## Tetraspanin-8 (TET8) in Arabidopsis thaliana [Q8S8Q6]

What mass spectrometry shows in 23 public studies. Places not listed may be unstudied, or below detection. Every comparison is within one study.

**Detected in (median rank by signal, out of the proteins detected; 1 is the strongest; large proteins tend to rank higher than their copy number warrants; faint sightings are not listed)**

* leaf trichomes | rank 310 of 940 (1 study)
* root | rank 1200 of 4800 (5 studies, 620 to 3300)
* whole plant | rank 1400 of 4900 (3 studies, 1400 to 3400)
* shoot | rank 2300 of 5300 (2 studies, 1500 to 3000)
* seed | rank 3000 of 7800 (1 study)
* seedling | rank 2600 of 5100 (6 studies, 600 to 3500)
* rosette | rank 2500 of 4600 (2 studies, 1900 to 3200)
* leaf epidermis | rank 2500 of 3700 (1 study)
* cell suspension culture | rank 3100 of 4800 (1 study)

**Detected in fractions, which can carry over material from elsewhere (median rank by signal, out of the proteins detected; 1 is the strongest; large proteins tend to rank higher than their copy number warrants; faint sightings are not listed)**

* cultured cells, clathrin-coated vesicles | rank 180 of 3400 (1 study)
* root, plasma membrane | rank 610 of 4800 (1 study)

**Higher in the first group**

* leaves of 28-day-old Arabidopsis thaliana plants | pNHP1 line vs wild type | 4.9x (n=3)
* leaves of 28-day-old Arabidopsis thaliana plants | pNHP2 line vs wild type | 5.8x (n=3)
* leaves of 5-week-old Arabidopsis thaliana Col-0 plants | deg1 mutant vs wild type, normal light | quantified only in deg1 baseline (n=4)
* 12-day-old Arabidopsis thaliana seedlings | snap33-1 mutant vs wild type | 2.5x (n=3)
* Arabidopsis thaliana Col-0 plants | carbon starvation vs control with carbon | 3.2x (n=4)
* Arabidopsis thaliana Col-0 plants | nitrogen starvation vs control with nitrogen | 2.6x (n=4)
* Arabidopsis thaliana plants | carbon starvation vs control with carbon, in atg5 knockout | 2.1x (n=4)
* Arabidopsis thaliana plants | nitrogen starvation vs control with nitrogen, in atg5 knockout | 4.3x (n=4); this study has 4 more such comparisons

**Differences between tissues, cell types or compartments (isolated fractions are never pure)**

* Arabidopsis thaliana | purified trichomes vs trichome-depleted leaf | quantified only in Purified trichomes (n=4)